**dppD, Di/tripeptide transport ATP-binding protein DppD, Pseudomonas aeruginosa [A0A0H2ZGN6]**

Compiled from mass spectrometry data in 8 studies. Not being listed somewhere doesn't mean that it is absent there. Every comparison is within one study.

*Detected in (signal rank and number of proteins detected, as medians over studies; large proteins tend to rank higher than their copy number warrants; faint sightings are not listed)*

cultured cells  rank 1300 of 2600 (7 studies, 660 to 1600)

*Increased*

10 h vs 1 h of growth — Pseudomonas aeruginosa PA14 liquid cultures — 1.6x (n=4)

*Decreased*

10 µM calprotectin vs untreated — Pseudomonas aeruginosa PA14 cells grown in metal-replete chemically defined medium — 1.9x (n=5)